== VC_1607 (HlyD_D23 domain-containing protein) in Vibrio cholerae [Q9KRM9] ==

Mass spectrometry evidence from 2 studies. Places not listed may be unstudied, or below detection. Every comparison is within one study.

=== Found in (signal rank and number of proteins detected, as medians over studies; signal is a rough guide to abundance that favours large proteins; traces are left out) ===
* cultured cells: no. 1100 of 2200 (1 study)

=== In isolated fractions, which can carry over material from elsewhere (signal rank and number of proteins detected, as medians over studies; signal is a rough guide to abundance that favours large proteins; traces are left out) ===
* cultured cells, membranes: no. 360 of 1700 (1 study)

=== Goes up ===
* Vibrio cholerae cells | rpoN knockout vs wild type | 1.6-fold (n=4)
* Vibrio cholerae cells | luxO knockout vs wild type | 1.3-fold (n=4)